**GCA, Grancalcin, Equus caballus**

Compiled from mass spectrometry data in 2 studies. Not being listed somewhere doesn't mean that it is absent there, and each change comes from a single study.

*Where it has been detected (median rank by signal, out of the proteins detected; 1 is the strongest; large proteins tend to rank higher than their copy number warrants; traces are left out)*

articular cartilage	#1100 of 3000 (1 study)
deep digital flexor tendon	#2400 of 3900 (1 study)
superficial digital flexor tendon	#3000 of 4600 (1 study)

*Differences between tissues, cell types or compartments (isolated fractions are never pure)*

Equus caballus | deep digital flexor tendon vs common digital extensor tendon | 1.9x higher (n=19)